== NCU04766 (Ccr4-Not transcription complex subunit), Neurospora crassa [Q7S687] ==

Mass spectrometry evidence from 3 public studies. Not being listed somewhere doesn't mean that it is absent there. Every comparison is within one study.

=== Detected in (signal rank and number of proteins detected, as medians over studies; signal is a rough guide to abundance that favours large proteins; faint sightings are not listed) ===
* conidia	no. 350 of 3600 (1 study)
* mycelium	no. 740 of 3600 (1 study)
* cultured cells	no. 710 of 3200 (2 studies, 440 to 980)